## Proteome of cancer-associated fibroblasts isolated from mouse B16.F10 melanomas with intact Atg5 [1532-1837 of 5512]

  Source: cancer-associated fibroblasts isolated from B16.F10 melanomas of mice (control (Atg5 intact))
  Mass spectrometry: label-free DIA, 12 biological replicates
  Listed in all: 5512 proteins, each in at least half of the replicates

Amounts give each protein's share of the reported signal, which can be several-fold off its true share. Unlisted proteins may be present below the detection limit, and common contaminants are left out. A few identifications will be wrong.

Lemd2 (LEM domain-containing protein 2): 77 ppm; Hebp1 (Heme-binding protein 1): 77 ppm; Lims1/Lims2 (LIM and senescent cell antigen-like-containing domain protein 1): 77 ppm; Tbca (Tubulin-specific chaperone A): 77 ppm; Tmx3 (Protein disulfide-isomerase TMX3): 77 ppm; Usp10 (Ubiquitin carboxyl-terminal hydrolase 10): 77 ppm; Arfgap2 (ADP-ribosylation factor GTPase-activating protein 2): 77 ppm; Denr (Density-regulated protein): 76 ppm; Ncbp2 (Nuclear cap-binding protein subunit 2): 76 ppm; Mrpl27 (Large ribosomal subunit protein bL27m): 76 ppm; Lama4 (Laminin subunit alpha-4): 76 ppm; Snrnp40 (U5 small nuclear ribonucleoprotein 40 kDa protein): 76 ppm; Gng12 (Guanine nucleotide-binding protein G(I)/G(S)/G(O) subunit gamma-12): 76 ppm; Snrpb2 (U2 small nuclear ribonucleoprotein B''): 76 ppm; Dclk1 (Serine/threonine-protein kinase DCLK1): 76 ppm; Afdn (Afadin): 76 ppm; Eif3k (Eukaryotic translation initiation factor 3 subunit K): 76 ppm; Smarcc2 (SWI/SNF complex subunit SMARCC2): 76 ppm; Gatad2a (Transcriptional repressor p66 alpha): 76 ppm; Nisch (Nischarin): 76 ppm; Nup205 (Nucleoporin 205): 76 ppm; Tsr1 (Pre-rRNA-processing protein TSR1 homolog): 76 ppm; Tcof1 (Treacle protein): 76 ppm; Faf2 (FAS-associated factor 2): 76 ppm.
Timm13 (Mitochondrial import inner membrane translocase subunit Tim13): 76 ppm; Sod2 (Superoxide dismutase [Mn], mitochondrial): 75 ppm; Nedd4l (E3 ubiquitin-protein ligase NEDD4-like): 75 ppm; Dhrs4 (Dehydrogenase/reductase SDR family member 4): 75 ppm; Polr2a (DNA-directed RNA polymerase II subunit RPB1): 75 ppm; Mvp (Major vault protein): 75 ppm; Tbce (Tubulin-specific chaperone E): 75 ppm; Gnl3 (Guanine nucleotide-binding protein-like 3): 75 ppm; Noc2l (Nucleolar complex protein 2 homolog): 75 ppm; Cops2 (COP9 signalosome complex subunit 2): 75 ppm; Nup153 (Nuclear pore complex protein Nup153): 75 ppm; Hnrnpll (Heterogeneous nuclear ribonucleoprotein L-like): 75 ppm; Pspc1 (Paraspeckle component 1): 75 ppm; Gmppb (Mannose-1-phosphate guanylyltransferase catalytic subunit beta): 75 ppm; Snw1 (SNW domain-containing protein 1): 75 ppm; Snrpe (Small nuclear ribonucleoprotein E): 75 ppm; Usp39 (Ubiquitin carboxyl-terminal hydrolase 39): 75 ppm; Comt (Catechol O-methyltransferase): 75 ppm; Blmh (Bleomycin hydrolase): 75 ppm; Hs2st1 (Heparan sulfate 2-O-sulfotransferase 1): 75 ppm; Reep5 (Receptor expression-enhancing protein 5): 75 ppm; Pabpc4 (Polyadenylate-binding protein): 74 ppm; Gnas (Guanine nucleotide-binding protein G(s) subunit alpha isoforms XLas): 74 ppm; Imp3 (U3 small nucleolar ribonucleoprotein protein IMP3): 74 ppm.
Lyplal1 (Lysophospholipase-like protein 1): 74 ppm; Rnh1 (Ribonuclease inhibitor): 74 ppm; Naxd (ATP-dependent (S)-NAD(P)H-hydrate dehydratase): 74 ppm; Mrto4 (mRNA turnover protein 4 homolog): 74 ppm; Atad2 (ATPase family AAA domain-containing protein 2): 74 ppm; Tnpo3 (Transportin-3): 74 ppm; Cd81 (CD81 antigen): 74 ppm; Rpia (Ribose-5-phosphate isomerase): 74 ppm; Tmem41b (Transmembrane protein 41B): 74 ppm; Aimp2 (Aminoacyl tRNA synthase complex-interacting multifunctional protein 2): 74 ppm; Pmpca (Mitochondrial-processing peptidase subunit alpha): 74 ppm; Mical1 ([F-actin]-monooxygenase MICAL1): 73 ppm; Mecr (Enoyl-[acyl-carrier-protein] reductase, mitochondrial): 73 ppm; Gm15128 (Predicted gene 15128): 73 ppm; Rabac1 (Prenylated Rab acceptor protein 1): 73 ppm; Nup155 (Nuclear pore complex protein Nup155): 73 ppm; Dctn4 (Dynactin subunit 4): 73 ppm; Dis3 (Exosome complex exonuclease RRP44): 73 ppm; Vrk1 (Serine/threonine-protein kinase VRK1): 73 ppm; Fam91a1 (Protein FAM91A1): 73 ppm; Nqo2 (Ribosyldihydronicotinamide dehydrogenase [quinone]): 73 ppm; Lsm14a (Protein LSM14 homolog A): 73 ppm; Dnajc2 (DnaJ homolog subfamily C member 2): 73 ppm; Rragc (Ras-related GTP-binding protein C): 73 ppm.
Rab8a (Ras-related protein Rab-8A): 73 ppm; Rpl37 (Large ribosomal subunit protein eL37): 73 ppm; Cbx5 (Chromobox protein homolog 5): 73 ppm; Prodh (Proline dehydrogenase 1, mitochondrial): 73 ppm; Prdx5 (Peroxiredoxin-5, mitochondrial): 73 ppm; Arglu1 (Arginine and glutamate-rich protein 1): 73 ppm; Gatd3 (Glutamine amidotransferase-like class 1 domain-containing protein 3, mitochondrial): 73 ppm; Prpf6 (Pre-mRNA-processing factor 6): 73 ppm; Nip7 (60S ribosome subunit biogenesis protein NIP7 homolog): 73 ppm; Acot10/Acot9 (Acyl-coenzyme A thioesterase 10, mitochondrial): 73 ppm; Epb41 (Protein 4.1): 72 ppm; Srrm1 (Serine/arginine repetitive matrix protein 1): 72 ppm; Aprt (Adenine phosphoribosyltransferase): 72 ppm; Hnrnph2 (Heterogeneous nuclear ribonucleoprotein H2): 72 ppm; Banf1 (Barrier-to-autointegration factor): 72 ppm; Hm13 (Signal peptide peptidase): 72 ppm; Alg5 (Dolichyl-phosphate beta-glucosyltransferase): 72 ppm; Lasp1 (LIM and SH3 domain protein 1): 72 ppm; Stambp (STAM-binding protein): 72 ppm; Derl1 (Derlin-1): 72 ppm; Lancl2 (LanC-like protein 2): 72 ppm; Mrps18a (Large ribosomal subunit protein mL66): 72 ppm; Cdk4 (Cyclin-dependent kinase 4): 72 ppm; Rala (Ras-related protein Ral-A): 72 ppm.
Tsn (Translin): 72 ppm; Ap2a1 (AP-2 complex subunit alpha-1): 72 ppm; Lig1 (DNA ligase 1): 71 ppm; Atxn2l (Ataxin-2-like protein): 71 ppm; Tigar (Fructose-2,6-bisphosphatase TIGAR): 71 ppm; Rictor (Rapamycin-insensitive companion of mTOR): 71 ppm; Pop4 (Ribonuclease P protein subunit p29): 71 ppm; Akap8 (A-kinase anchor protein 8): 71 ppm; Vkorc1 (Vitamin K epoxide reductase complex subunit 1): 71 ppm; Zmpste24 (CAAX prenyl protease 1 homolog): 71 ppm; Srp14 (Signal recognition particle 14 kDa protein): 71 ppm; Acp1 (Low molecular weight phosphotyrosine protein phosphatase): 71 ppm; Pgam5 (Serine/threonine-protein phosphatase PGAM5, mitochondrial): 71 ppm; Pfdn2 (Prefoldin subunit 2): 71 ppm; Nap1l1 (Nucleosome assembly protein 1-like 1): 71 ppm; Bola2 (BolA-like protein 2): 71 ppm; Smu1 (WD40 repeat-containing protein SMU1): 71 ppm; Ptbp3 (Polypyrimidine tract-binding protein 3): 71 ppm; Larp1b (La ribonucleoprotein 1B): 71 ppm; Pcyt2 (Ethanolamine-phosphate cytidylyltransferase): 71 ppm; Casp8 (Caspase-8): 71 ppm; Pnn (Pinin): 71 ppm; Ehd1 (EH domain-containing protein 1): 71 ppm; Bop1 (Ribosome biogenesis protein BOP1): 70 ppm.
ENSEMBL:ENSBTAP00000034412: 70 ppm; Dbn1 (Drebrin): 70 ppm; Nhp2 (H/ACA ribonucleoprotein complex subunit 2): 70 ppm; Znf207 (BUB3-interacting and GLEBS motif-containing protein ZNF207): 70 ppm; Adss2 (Adenylosuccinate synthetase isozyme 2): 70 ppm; Fndc3a (Fibronectin type-III domain-containing protein 3A): 70 ppm; Agfg2 (Arf-GAP domain and FG repeat-containing protein 2): 70 ppm; Ncstn (Nicastrin): 70 ppm; Arpp19 (cAMP-regulated phosphoprotein 19): 70 ppm; Ahnak (AHNAK nucleoprotein (desmoyokin)): 70 ppm; Lnpk (Endoplasmic reticulum junction formation protein lunapark): 70 ppm; Ppp1r7 (Protein phosphatase 1 regulatory subunit 7): 70 ppm; Ampd2 (AMP deaminase 2): 70 ppm; Atp5me (ATP synthase F(0) complex subunit e, mitochondrial): 70 ppm; Hmgn2 (Non-histone chromosomal protein HMG-17): 70 ppm; Me2 (NAD-dependent malic enzyme, mitochondrial): 70 ppm; Plcg1 (1-phosphatidylinositol 4,5-bisphosphate phosphodiesterase gamma-1): 70 ppm; Crlf3 (Cytokine receptor-like factor 3): 70 ppm; Necap1 (Adaptin ear-binding coat-associated protein 1): 69 ppm; Nup214 (Nuclear pore complex protein Nup214): 69 ppm; Nedd8 (Ubiquitin-like protein NEDD8): 69 ppm; Mat2b (Methionine adenosyltransferase 2 subunit beta): 69 ppm; Prkab1 (5'-AMP-activated protein kinase subunit beta-1): 69 ppm; Nipsnap2 (Protein NipSnap homolog 2): 69 ppm.
Rab11a (Ras-related protein Rab-11A): 69 ppm; Supt5h (Transcription elongation factor SPT5): 69 ppm; Rock2 (Rho-associated protein kinase 2): 69 ppm; Utp15 (U3 small nucleolar RNA-associated protein 15 homolog): 69 ppm; Tbc1d15 (TBC1 domain family member 15): 69 ppm; Acss2 (Acetyl-coenzyme A synthetase, cytoplasmic): 69 ppm; Pfdn6 (Prefoldin subunit 6): 69 ppm; Zng1 (Zinc-regulated GTPase metalloprotein activator 1): 69 ppm; Nfu1 (NFU1 iron-sulfur cluster scaffold homolog, mitochondrial): 69 ppm; Ado (2-aminoethanethiol dioxygenase): 69 ppm; Larp4 (La-related protein 4): 69 ppm; Cops3 (COP9 signalosome complex subunit 3): 69 ppm; Sap30 (Histone deacetylase complex subunit SAP30): 69 ppm; Hdac2 (Histone deacetylase 2): 69 ppm; Ppif (Peptidyl-prolyl cis-trans isomerase F, mitochondrial): 69 ppm; Mad2l1 (Mitotic spindle assembly checkpoint protein MAD2A): 69 ppm; Vps35l (VPS35 endosomal protein-sorting factor-like): 69 ppm; Acbd3 (Golgi resident protein GCP60): 69 ppm; Ckap5 (Cytoskeleton-associated protein 5): 68 ppm; Napa (Alpha-soluble NSF attachment protein): 68 ppm; Nxf1 (Nuclear RNA export factor 1): 68 ppm; Postn (Periostin): 68 ppm; Inf2 (Inverted formin-2): 68 ppm; Rfc2 (Replication factor C subunit 2): 68 ppm.
Usp9y/Usp9x (Ubiquitin carboxyl-terminal hydrolase 9Y): 68 ppm; Atp5mk (ATP synthase F(0) complex subunit k, mitochondrial): 68 ppm; Mrpl24 (Large ribosomal subunit protein uL24m): 68 ppm; Sptlc1 (Serine palmitoyltransferase 1): 68 ppm; Opa1 (Dynamin-like GTPase OPA1, mitochondrial): 68 ppm; Aak1/Bmp2k (AP2-associated protein kinase 1): 68 ppm; Kif2a (Kinesin-like protein KIF2A): 68 ppm; Cers5 (Ceramide synthase 5): 68 ppm; Uckl1 (Uridine-cytidine kinase-like 1): 68 ppm; Cherp (Calcium homeostasis endoplasmic reticulum protein): 68 ppm; Tfam (Transcription factor A, mitochondrial): 68 ppm; Hexb (Beta-hexosaminidase subunit beta): 68 ppm; Gcat (2-amino-3-ketobutyrate coenzyme A ligase, mitochondrial): 68 ppm; Grpel1 (GrpE protein homolog 1, mitochondrial): 68 ppm; Galnt2 (Polypeptide N-acetylgalactosaminyltransferase 2): 68 ppm; Mapt (Microtubule-associated protein tau): 68 ppm; Uqcr10 (Cytochrome b-c1 complex subunit 9): 68 ppm; Pop1 (Processing of 1, ribonuclease P/MRP family, (S. cerevisiae)): 68 ppm; Chmp5 (Charged multivesicular body protein 5): 67 ppm; Dynlt3 (Dynein light chain Tctex-type 3): 67 ppm; Eif3f (Eukaryotic translation initiation factor 3 subunit F): 67 ppm; Mapk12 (Mitogen-activated protein kinase 12): 67 ppm; Yrdc (Threonylcarbamoyl-AMP synthase): 67 ppm; Gpd1l (Glycerol-3-phosphate dehydrogenase 1-like protein): 67 ppm.
Psap (Prosaposin): 67 ppm; Smap (Small acidic protein): 67 ppm; Sfxn3 (Sideroflexin-3): 67 ppm; Yes1 (Tyrosine-protein kinase Yes): 67 ppm; Ufc1 (Ubiquitin-fold modifier-conjugating enzyme 1): 67 ppm; Cpt2 (Carnitine O-palmitoyltransferase 2, mitochondrial): 66 ppm; Fubp1 (Far upstream element-binding protein 1): 66 ppm; Cbl (E3 ubiquitin-protein ligase CBL): 66 ppm; Ube2o ((E3-independent) E2 ubiquitin-conjugating enzyme UBE2O): 66 ppm; Cyp51a1 (Lanosterol 14-alpha demethylase): 66 ppm; Ddrgk1 (DDRGK domain-containing protein 1): 66 ppm; Cpsf3 (Cleavage and polyadenylation specificity factor subunit 3): 66 ppm; Ythdf2 (YTH domain-containing family protein 2): 66 ppm; Rbm12 (RNA-binding protein 12): 66 ppm; Ogt (UDP-N-acetylglucosamine--peptide N-acetylglucosaminyltransferase 110 kDa subunit): 66 ppm; Smchd1 (Structural maintenance of chromosomes flexible hinge domain-containing protein 1): 66 ppm; H6pd (GDH/6PGL endoplasmic bifunctional protein): 66 ppm; Mrpl11 (Large ribosomal subunit protein uL11m): 66 ppm; Picalm (Phosphatidylinositol-binding clathrin assembly protein): 66 ppm; Bag2 (BAG family molecular chaperone regulator 2): 66 ppm; Prkacb (cAMP-dependent protein kinase catalytic subunit beta): 66 ppm; Vamp7 (Vesicle-associated membrane protein 7): 66 ppm; Czib (CXXC motif containing zinc binding protein): 65 ppm; B2m (Beta-2-microglobulin): 65 ppm.
Tomm34 (Mitochondrial import receptor subunit TOM34): 65 ppm; Dcakd (Dephospho-CoA kinase domain-containing protein): 65 ppm; Fubp3 (Far upstream element (FUSE)-binding protein 3): 65 ppm; Lrch3 (DISP complex protein LRCH3): 65 ppm; Tmem33 (Transmembrane protein 33): 65 ppm; Isyna1 (Inositol-3-phosphate synthase 1): 65 ppm; Cd44 (CD44 antigen): 65 ppm; Smurf2/Hecw2/Hecw1/… (E3 ubiquitin-protein ligase SMURF2): 65 ppm; Gulp1 (PTB domain-containing engulfment adapter protein 1): 65 ppm; Tollip (Toll-interacting protein): 65 ppm; Ndufaf2 (NADH dehydrogenase [ubiquinone] 1 alpha subcomplex assembly factor 2): 65 ppm; Stt3b (Dolichyl-diphosphooligosaccharide--protein glycosyltransferase subunit STT3B): 65 ppm; Phpt1 (14 kDa phosphohistidine phosphatase): 65 ppm; Ergic1 (Endoplasmic reticulum-Golgi intermediate compartment protein 1): 65 ppm; Mrps25 (Small ribosomal subunit protein mS25): 65 ppm; Aldh16a1 (Aldehyde dehydrogenase family 16 member A1): 65 ppm; Ppil1 (Peptidyl-prolyl cis-trans isomerase-like 1): 65 ppm; Eloc (Elongin-C): 65 ppm; Pak1ip1 (p21-activated protein kinase-interacting protein 1): 65 ppm; Cdk17 (Cyclin-dependent kinase 17): 65 ppm; Polr2e (DNA-directed RNA polymerases I, II, and III subunit RPABC1): 65 ppm; Lpcat2 (Lysophosphatidylcholine acyltransferase 2): 65 ppm; Nfkb2 (Nuclear factor NF-kappa-B p100 subunit): 64 ppm; Gtpbp1 (GTP-binding protein 1): 64 ppm.
Ociad1 (OCIA domain-containing protein 1): 64 ppm; Ube2f (NEDD8-conjugating enzyme UBE2F): 64 ppm; Bcap29 (B-cell receptor-associated protein 29): 64 ppm; Rexo2 (Oligoribonuclease, mitochondrial): 64 ppm; Nub1 (NEDD8 ultimate buster 1): 64 ppm; Ncln (BOS complex subunit NCLN): 64 ppm; Skp1 (S-phase kinase-associated protein 1): 64 ppm; Ptpn11 (Tyrosine-protein phosphatase non-receptor type 11): 64 ppm; Nae1 (NEDD8-activating enzyme E1 regulatory subunit): 64 ppm; Hdac1 (Histone deacetylase 1): 64 ppm; Osbp (Oxysterol-binding protein 1): 64 ppm; Lin7c (Protein lin-7 homolog C): 64 ppm; Atp6v1c1 (V-type proton ATPase subunit C 1): 64 ppm; Ubap2l (Ubiquitin-associated protein 2-like): 64 ppm; Pdia5 (Protein disulfide-isomerase A5): 64 ppm; Pdlim7 (PDZ and LIM domain protein 7): 63 ppm, detected in 11 of 12; Zc3h18 (Zinc finger CCCH domain-containing protein 18): 63 ppm; Mrps15 (Small ribosomal subunit protein uS15m): 63 ppm; Pigt (GPI-anchor transamidase component PIGT): 63 ppm; Igf2r (Cation-independent mannose-6-phosphate receptor): 63 ppm; Tradd (Tumor necrosis factor receptor type 1-associated DEATH domain protein): 63 ppm; Nudt14 (Uridine diphosphate glucose pyrophosphatase NUDT14): 63 ppm; Ndufb4 (NADH dehydrogenase [ubiquinone] 1 beta subcomplex subunit 4): 63 ppm; Map1s (Microtubule-associated protein 1S): 63 ppm.
Rpp25l (Ribonuclease P protein subunit p25-like protein): 63 ppm; Rtf1 (RNA polymerase-associated protein RTF1 homolog): 63 ppm; Gk (Glycerol kinase): 63 ppm; Tmco1 (Calcium load-activated calcium channel): 63 ppm; Zc3h15 (Zinc finger CCCH domain-containing protein 15): 63 ppm; Dnph1 (5-hydroxymethyl-dUMP N-hydrolase): 63 ppm; Gbf1 (Golgi-specific brefeldin A-resistance guanine nucleotide exchange factor 1): 63 ppm; Usp4 (Ubiquitin carboxyl-terminal hydrolase 4): 62 ppm; Snx27 (Sorting nexin-27): 62 ppm; Psme2 (Proteasome activator complex subunit 2): 62 ppm; Mrpl15 (Large ribosomal subunit protein uL15m): 62 ppm; Eea1 (Early endosome antigen 1): 62 ppm; Ptpa (Serine/threonine-protein phosphatase 2A activator): 62 ppm; Ptgr2 (Prostaglandin reductase 2): 62 ppm; Ap2a2 (AP-2 complex subunit alpha-2): 62 ppm; Ddx42 (ATP-dependent RNA helicase DDX42): 62 ppm; Slc7a11 (Cystine/glutamate transporter): 62 ppm; Tcerg1 (Transcription elongation regulator 1): 62 ppm; Ube2h (Ubiquitin-conjugating enzyme E2 H): 62 ppm; Spcs2 (Signal peptidase complex subunit 2): 62 ppm; Metap1 (Methionine aminopeptidase 1): 62 ppm; Atg7 (Ubiquitin-like modifier-activating enzyme ATG7): 62 ppm; Wdr4 (tRNA (guanine-N(7)-)-methyltransferase non-catalytic subunit WDR4): 62 ppm; Alg2 (Alpha-1,3/1,6-mannosyltransferase ALG2): 61 ppm.
Top2b (DNA topoisomerase 2-beta): 61 ppm; Ahcyl1 (S-adenosylhomocysteine hydrolase-like protein 1): 61 ppm; Casp3 (Caspase-3): 61 ppm; Ppcs (Phosphopantothenate--cysteine ligase): 61 ppm; Sirpa (Tyrosine-protein phosphatase non-receptor type substrate 1): 61 ppm; Drap1 (Dr1-associated corepressor): 61 ppm; Pdcd11 (Protein RRP5 homolog): 61 ppm; Mrps2 (Small ribosomal subunit protein uS2m): 61 ppm; Sgta (Small glutamine-rich tetratricopeptide repeat-containing protein alpha): 61 ppm; Akt1 (RAC-alpha serine/threonine-protein kinase): 61 ppm; Vcpip1 (Deubiquitinating protein VCPIP1): 61 ppm; Mrps35 (Small ribosomal subunit protein mS35): 61 ppm; Sin3a (Paired amphipathic helix protein Sin3a): 61 ppm; Ube2z (Ubiquitin-conjugating enzyme E2 Z): 61 ppm; Xrcc1 (DNA repair protein XRCC1): 61 ppm; Larp4b (La-related protein 4B): 61 ppm; Snx2 (Sorting nexin-2): 61 ppm; Fundc2 (FUN14 domain-containing protein 2): 60 ppm.